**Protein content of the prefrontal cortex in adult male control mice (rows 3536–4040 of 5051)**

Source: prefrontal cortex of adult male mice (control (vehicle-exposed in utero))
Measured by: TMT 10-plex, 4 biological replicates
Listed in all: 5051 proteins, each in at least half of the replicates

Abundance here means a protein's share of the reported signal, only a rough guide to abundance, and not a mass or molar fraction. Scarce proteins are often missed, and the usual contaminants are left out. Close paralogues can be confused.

3536. Reps2: 37 ppm
3537. Wdr18: 37 ppm
3538. Casp3: 37 ppm
3539. Rpl27a: 37 ppm
3540. Gramd1a: 37 ppm
3541. Ppp1r3g: 37 ppm
3542. Zranb2: 37 ppm
3543. Herc2: 37 ppm
3544. Chmp5: 37 ppm
3545. Rgs12: 37 ppm
3546. Snrpg: 37 ppm
3547. Elac2: 36 ppm
3548. Cnnm1: 36 ppm
3549. Selenbp2/Selenbp1: 36 ppm
3550. S100a11: 36 ppm
3551. Rbm15: 36 ppm
3552. Vti1b: 36 ppm
3553. Pdzd11: 36 ppm
3554. Ndufaf8: 36 ppm
3555. Drap1: 36 ppm
3556. Arsa: 36 ppm
3557. Ntrk3: 36 ppm
3558. Gabarapl1: 36 ppm
3559. Mrpl2: 36 ppm
3560. Mtres1: 36 ppm
3561. Bod1l: 36 ppm
3562. Ubxn2b: 36 ppm
3563. Lamp2: 36 ppm
3564. Hmgn3: 36 ppm
3565. Manf: 36 ppm
3566. Lin7c: 36 ppm
3567. Prpf4: 36 ppm
3568. Hmgb3: 36 ppm
3569. Ids: 36 ppm
3570. Zfr2: 36 ppm
3571. Nyap1: 36 ppm
3572. Syap1: 36 ppm
3573. Pex14: 36 ppm
3574. Jakmip3: 36 ppm
3575. Pcdhga11: 36 ppm
3576. Tcf25: 36 ppm
3577. Atpaf1: 36 ppm
3578. Plrg1: 36 ppm
3579. Hpcal1: 36 ppm
3580. Bcar1: 36 ppm
3581. Mib2: 36 ppm
3582. Speg: 35 ppm
3583. Ikbkg: 35 ppm
3584. Cldn10: 35 ppm
3585. Limch1: 35 ppm
3586. Wdr11: 35 ppm
3587. Gucy1a1: 35 ppm
3588. Gjc3: 35 ppm
3589. Mef2c/Mef2a: 35 ppm
3590. Pik3cb: 35 ppm
3591. Gna12: 35 ppm
3592. Triap1: 35 ppm
3593. Cmtr1: 35 ppm
3594. Saraf: 35 ppm
3595. Mtmr7: 35 ppm
3596. Tmed8: 35 ppm
3597. Gpcpd1: 35 ppm
3598. Nipal3: 35 ppm
3599. Itm2c: 35 ppm
3600. Rftn1: 35 ppm
3601. Msra: 35 ppm
3602. Usp19: 35 ppm
3603. Nqo2: 35 ppm
3604. Ptrh2: 35 ppm
3605. Tox2: 35 ppm
3606. Vps41: 35 ppm
3607. Dctn6: 35 ppm
3608. Cacna1c: 35 ppm
3609. Ppp4r4: 35 ppm
3610. Sra1: 35 ppm
3611. Rbm4b/Rbm4: 35 ppm
3612. Cpne7: 35 ppm
3613. Ttc39c: 35 ppm
3614. Commd5: 35 ppm
3615. Ripor1: 34 ppm
3616. Rpn2: 34 ppm
3617. Cstf3: 34 ppm
3618. Arpc1b: 34 ppm
3619. Cog7: 34 ppm
3620. Bpnt2: 34 ppm
3621. Pdp1: 34 ppm
3622. Slc5a3: 34 ppm
3623. Plin3: 34 ppm
3624. Nt5c: 34 ppm
3625. Ranbp6: 34 ppm
3626. Keap1: 34 ppm
3627. P33monox: 34 ppm
3628. Erlec1: 34 ppm
3629. Lemd3: 34 ppm
3630. Scamp4: 34 ppm
3631. Memo1: 34 ppm
3632. Umps: 34 ppm
3633. Arhgef1: 34 ppm
3634. Pigt: 34 ppm
3635. Nod2: 34 ppm
3636. Sdf2l1: 34 ppm
3637. Chkb: 34 ppm
3638. Sdr39u1: 34 ppm
3639. Matk: 34 ppm
3640. Rps10: 34 ppm
3641. Entpd1: 34 ppm
3642. Cmip: 34 ppm
3643. Panx2: 34 ppm
3644. Dennd10: 34 ppm
3645. B2m: 33 ppm
3646. Dock7: 33 ppm
3647. Dpp7: 33 ppm
3648. Kif5a: 33 ppm
3649. Nup153: 33 ppm
3650. Atf2/Atf7: 33 ppm
3651. Serpinh1: 33 ppm
3652. Wdr5: 33 ppm
3653. Serpine2: 33 ppm
3654. Khdrbs2: 33 ppm
3655. Dpy30: 33 ppm
3656. Wdr82: 33 ppm
3657. Myl4: 33 ppm
3658. Trip12: 33 ppm
3659. Erbb4: 33 ppm
3660. Mrpl9: 33 ppm
3661. Senp7: 33 ppm
3662. Oxsr1: 33 ppm
3663. Elavl3: 33 ppm
3664. Dock2: 33 ppm
3665. Cdk2ap1/Cdk2ap2: 33 ppm
3666. Mrps31: 33 ppm
3667. Nme7: 33 ppm
3668. Cwc15: 33 ppm
3669. Pip5k1a: 33 ppm
3670. Sat2: 33 ppm
3671. Nek7: 33 ppm
3672. Rem2: 33 ppm
3673. RtcA: 33 ppm
3674. Tusc3: 33 ppm
3675. Grik5: 33 ppm
3676. Cpped1: 33 ppm
3677. Gnai3: 33 ppm
3678. Rab23: 33 ppm
3679. Swap70: 33 ppm
3680. Sh2b1: 33 ppm
3681. Ankrd13d: 33 ppm
3682. Ermp1: 33 ppm
3683. Gc: 33 ppm
3684. Rmc1: 32 ppm
3685. G3bp1: 32 ppm
3686. Bpgm: 32 ppm
3687. Igf1r: 32 ppm
3688. Usp31: 32 ppm
3689. Dhcr7: 32 ppm
3690. Unc5a: 32 ppm
3691. Ablim3: 32 ppm
3692. Fam3c: 32 ppm
3693. Fbxo6: 32 ppm
3694. Sez6l: 32 ppm
3695. Tyro3: 32 ppm
3696. Srp14: 32 ppm
3697. Rab28: 32 ppm
3698. Gprasp1: 32 ppm
3699. Cyb5r1: 32 ppm
3700. Mrpl58: 32 ppm
3701. Maged2: 32 ppm
3702. Isca2: 32 ppm
3703. Depdc5: 32 ppm
3704. Npl: 32 ppm
3705. Fbxo3: 32 ppm
3706. Tbr1: 32 ppm
3707. Abraxas2: 32 ppm
3708. Hacd2: 32 ppm
3709. Mrps5: 32 ppm
3710. Ppp2r5c: 32 ppm
3711. Stam2: 32 ppm
3712. Fam117b: 32 ppm
3713. Nt5m: 32 ppm
3714. Sema4d: 32 ppm
3715. Tbc1d9b: 31 ppm
3716. Kifc2: 31 ppm
3717. Ttc3: 31 ppm
3718. Cbr4: 31 ppm
3719. Tmem63c: 31 ppm
3720. Fkbp5: 31 ppm
3721. Zfand2b: 31 ppm
3722. Psme3: 31 ppm
3723. Ap3b1: 31 ppm
3724. Ppp2r2d: 31 ppm
3725. Phldb1: 31 ppm
3726. Tmem177: 31 ppm
3727. Ptpn4: 31 ppm
3728. Clvs2: 31 ppm
3729. Syvn1: 31 ppm
3730. Stim2: 31 ppm
3731. Adcy1: 31 ppm
3732. Maco1: 31 ppm
3733. Ophn1: 31 ppm
3734. Slc25a29: 31 ppm
3735. Pnma8b: 31 ppm
3736. Rap2a: 31 ppm
3737. Rasgef1a: 31 ppm
3738. Guf1: 31 ppm
3739. Sel1l: 31 ppm
3740. Fkbp2: 31 ppm
3741. Ube2e2/Ube2e3: 31 ppm
3742. Epha5: 31 ppm
3743. Gba2: 30 ppm
3744. Ppp1r3f: 30 ppm
3745. Cic: 30 ppm
3746. Kcnc2: 30 ppm
3747. Acbd5: 30 ppm
3748. Acap3: 30 ppm
3749. Ric8b: 30 ppm
3750. Gspt2: 30 ppm
3751. Gm49510: 30 ppm
3752. Mrpl54: 30 ppm
3753. Pcsk1: 30 ppm
3754. Frmd4a: 30 ppm
3755. Lrrc73: 30 ppm
3756. Plxna2: 30 ppm
3757. Aup1: 30 ppm
3758. Lrrc8a: 30 ppm
3759. Adcy3: 30 ppm
3760. Meak7: 30 ppm
3761. Polr2e: 30 ppm
3762. H3-3a/H3-5: 30 ppm
3763. Hbs1l: 30 ppm
3764. Tiam2: 30 ppm
3765. Cdk16: 30 ppm
3766. Naga: 30 ppm
3767. Mrpl19: 30 ppm
3768. Macrod1: 30 ppm
3769. Kctd13/Tnfaip1: 30 ppm
3770. Tomm22: 30 ppm
3771. Plgrkt: 30 ppm
3772. Map4k3: 30 ppm
3773. Dad1: 30 ppm
3774. Pcna: 30 ppm
3775. Rab22a: 30 ppm
3776. Csnk2a1: 30 ppm
3777. Lactb2: 29 ppm
3778. Q8K207 – Uncharacterized protein C1orf21 homolog: 29 ppm
3779. Tmem178a: 29 ppm
3780. Nol3: 29 ppm
3781. Abhd3: 29 ppm
3782. Usp46: 29 ppm
3783. Mcat: 29 ppm
3784. Tle4/Tle2: 29 ppm
3785. Rpl37a: 29 ppm
3786. Fxyd7: 29 ppm
3787. Mtnd1: 29 ppm
3788. Gm49601: 29 ppm
3789. Mrps18a: 29 ppm
3790. Mrpl30: 29 ppm
3791. Letmd1: 29 ppm
3792. Slc25a42: 29 ppm
3793. Stard10: 29 ppm
3794. Sqor: 29 ppm
3795. Pgm2: 29 ppm
3796. Rnf34: 29 ppm
3797. Ankrd63: 29 ppm
3798. Ehd2: 29 ppm
3799. Lclat1: 29 ppm
3800. Clpp: 29 ppm
3801. Mrps26: 29 ppm
3802. Zfyve19: 29 ppm
3803. Nol4: 29 ppm
3804. GOLGA7B: 29 ppm
3805. Prrc1: 29 ppm
3806. Csdc2: 29 ppm
3807. Efr3a: 29 ppm
3808. Hax1: 29 ppm
3809. Brd3/Brd4: 29 ppm
3810. Lyrm4: 29 ppm
3811. 2410002F23Rik: 29 ppm
3812. Gba1: 29 ppm
3813. Abca5: 29 ppm
3814. Adgrl2: 29 ppm
3815. Rmnd1: 29 ppm
3816. Ache: 29 ppm
3817. Bag2: 29 ppm
3818. Arxes2/Arxes1: 28 ppm
3819. Wdr91: 28 ppm
3820. Wdr54: 28 ppm
3821. Commd4: 28 ppm
3822. Itgb3: 28 ppm
3823. Xpnpep3: 28 ppm
3824. Rab33a: 28 ppm
3825. Myl3: 28 ppm
3826. Pdk2: 28 ppm
3827. Akap1: 28 ppm
3828. Gbf1: 28 ppm
3829. Rasa1: 28 ppm
3830. Gria4: 28 ppm
3831. Faim: 28 ppm
3832. Cdk5rap3: 28 ppm
3833. Cdip1: 28 ppm
3834. Xrn1: 28 ppm
3835. Gpr17: 28 ppm
3836. Chd3: 28 ppm
3837. Timm23: 28 ppm
3838. Amdhd2: 28 ppm
3839. Tia1: 28 ppm
3840. Dnajc16: 28 ppm
3841. Mapk9: 28 ppm
3842. Bcl11b: 28 ppm
3843. Hdac11: 28 ppm
3844. Cntn3: 28 ppm
3845. Oxnad1: 28 ppm
3846. Ube2j1: 28 ppm
3847. Amfr: 28 ppm
3848. Inf2: 28 ppm
3849. Slc14a1: 28 ppm
3850. Rhot2: 28 ppm
3851. Zc3h12a/Zc3h12c: 28 ppm
3852. Mrpl38: 28 ppm
3853. Sgsm3: 27 ppm
3854. Pank2/Pank1: 27 ppm
3855. Tor1aip1: 27 ppm
3856. Larp4: 27 ppm
3857. Ubl5: 27 ppm
3858. Abhd14b: 27 ppm
3859. Gmppa: 27 ppm
3860. Gng4: 27 ppm
3861. Ndufb7: 27 ppm
3862. Ubl7: 27 ppm
3863. Slc25a24: 27 ppm
3864. Vamp4: 27 ppm
3865. Rnf20: 27 ppm
3866. Efnb1: 27 ppm
3867. Iah1: 27 ppm
3868. Apoa4: 27 ppm
3869. Fuom: 27 ppm
3870. Shtn1: 27 ppm
3871. Spock1: 27 ppm
3872. Arl6ip1: 27 ppm
3873. Cdc37l1: 27 ppm
3874. Phkg1/Phkg2: 27 ppm
3875. Cyp2d11: 27 ppm
3876. Cops8: 27 ppm
3877. Dglucy: 27 ppm
3878. Spryd7: 27 ppm
3879. Anxa3: 27 ppm
3880. Fdx1: 27 ppm
3881. Glrx: 27 ppm
3882. Aars2: 27 ppm
3883. Lrrtm2: 27 ppm
3884. Mtss2: 27 ppm
3885. Bzw2: 27 ppm
3886. Rnf157: 27 ppm
3887. Scyl1: 27 ppm
3888. Rtn4r: 27 ppm
3889. Ccdc85b: 27 ppm
3890. S100a16: 27 ppm
3891. Zw10: 27 ppm
3892. Akap8: 27 ppm
3893. Glipr2: 27 ppm
3894. Rabl3: 26 ppm
3895. Arf6: 26 ppm
3896. Ctsz: 26 ppm
3897. Ccn3: 26 ppm
3898. Poldip2: 26 ppm
3899. Ccs: 26 ppm
3900. Tmppe: 26 ppm
3901. Phkb: 26 ppm
3902. Bnip1: 26 ppm
3903. Arf2: 26 ppm
3904. Lama2: 26 ppm
3905. Nptx2: 26 ppm
3906. Myo1c: 26 ppm
3907. Armcx3: 26 ppm
3908. Pde12: 26 ppm
3909. Fbxo42: 26 ppm
3910. Smad4: 26 ppm
3911. Vps4b: 26 ppm
3912. Polr2d: 26 ppm
3913. Pfkfb2: 26 ppm
3914. Slc18a2: 26 ppm
3915. Vps9d1: 26 ppm
3916. Ppfia1: 26 ppm
3917. Adgrg1: 26 ppm
3918. Nrip3: 26 ppm
3919. Sephs1: 26 ppm
3920. Mtrfr: 26 ppm
3921. Mtmr12: 26 ppm
3922. Snx7: 26 ppm
3923. Lims1: 26 ppm
3924. Map3k12: 26 ppm
3925. Ppox: 26 ppm
3926. Grcc10: 26 ppm
3927. Pcyt1b: 26 ppm
3928. Mob2: 26 ppm
3929. QNG1: 26 ppm
3930. Nrp2: 26 ppm
3931. Megf9: 26 ppm
3932. Fkbp1b: 26 ppm
3933. Slc7a5: 26 ppm
3934. Fars2: 26 ppm
3935. Eefsec: 26 ppm
3936. Slc13a5: 26 ppm
3937. Lsm14b: 26 ppm
3938. Sec24a: 26 ppm
3939. Rufy2: 26 ppm
3940. Snx17: 26 ppm
3941. Unc119: 26 ppm
3942. Srek1: 26 ppm
3943. Kif1b: 26 ppm
3944. Rnf7: 26 ppm
3945. Bin2: 25 ppm
3946. Zmiz2/Zmiz1: 25 ppm
3947. Pdcl: 25 ppm
3948. Emd: 25 ppm
3949. Psme3ip1: 25 ppm
3950. Dpy19l1: 25 ppm
3951. Dcaf6: 25 ppm
3952. Cox17: 25 ppm
3953. Lsm8: 25 ppm
3954. Ltn1: 25 ppm
3955. Otud7a: 25 ppm
3956. Rcc1: 25 ppm
3957. Rapgef1: 25 ppm
3958. Gbe1: 25 ppm
3959. Rnf141: 25 ppm
3960. Bri3bp: 25 ppm
3961. Kcmf1: 25 ppm
3962. Mms19: 25 ppm
3963. Osbpl9: 25 ppm
3964. Pkn2: 25 ppm
3965. Tma16: 25 ppm
3966. Atp11a: 25 ppm
3967. Il1rapl1: 25 ppm
3968. Mrps6: 25 ppm
3969. Pdzd8: 25 ppm
3970. Susd5: 25 ppm
3971. Mertk: 25 ppm
3972. Phka1: 25 ppm
3973. Samhd1: 25 ppm
3974. Capg: 25 ppm
3975. Scn4b: 25 ppm
3976. Cpne2: 25 ppm
3977. Gatb: 25 ppm
3978. Dcaf5: 25 ppm
3979. Mtatp6: 25 ppm
3980. Smad2: 25 ppm
3981. Nup133: 25 ppm
3982. Ube4a: 25 ppm
3983. Lsm3: 25 ppm
3984. Rnf123: 25 ppm
3985. Igfbp5: 25 ppm
3986. Txlna: 25 ppm
3987. Nat8l: 25 ppm
3988. Lyrm1: 25 ppm
3989. Bace1: 25 ppm
3990. Lynx1: 25 ppm
3991. Adnp: 25 ppm
3992. Mindy2: 25 ppm
3993. Ubac2: 24 ppm
3994. Ark2n: 24 ppm
3995. Apod: 24 ppm
3996. Nxt1/Nxt2: 24 ppm
3997. Akap9: 24 ppm
3998. Slitrk5: 24 ppm
3999. Rabac1: 24 ppm
4000. Nck1: 24 ppm
4001. Trir: 24 ppm
4002. Fubp3: 24 ppm
4003. Gfra1: 24 ppm
4004. Kctd4: 24 ppm
4005. Srpk1: 24 ppm
4006. Lama1: 24 ppm
4007. Camk2n1: 24 ppm
4008. Gdpgp1: 24 ppm
4009. Cystm1: 24 ppm
4010. Clic1: 24 ppm
4011. Mvk: 24 ppm
4012. Srp9: 24 ppm
4013. Szrd1: 24 ppm
4014. Rell1: 24 ppm
4015. Dab1: 24 ppm
4016. Exd2: 24 ppm
4017. Tecpr2: 24 ppm
4018. Slc6a6: 24 ppm
4019. Bsdc1: 24 ppm
4020. Nxf1: 24 ppm
4021. Spcs3: 24 ppm
4022. Elp3: 24 ppm
4023. Abcd2: 24 ppm
4024. Fnta: 24 ppm
4025. Ythdf3: 24 ppm
4026. Sec23b: 24 ppm
4027. Plxdc2: 24 ppm
4028. Sec11c: 24 ppm
4029. Bckdhb: 24 ppm
4030. Ghitm: 24 ppm
4031. Tmed10: 24 ppm
4032. Lrrc75a: 24 ppm
4033. Rapgefl1: 24 ppm
4034. Plcb3: 24 ppm
4035. Eef1akmt1: 24 ppm
4036. Osbpl6: 24 ppm
4037. Cdc34: 24 ppm
4038. Hs2st1: 24 ppm
4039. Dact3: 23 ppm
4040. Nudt16l1: 23 ppm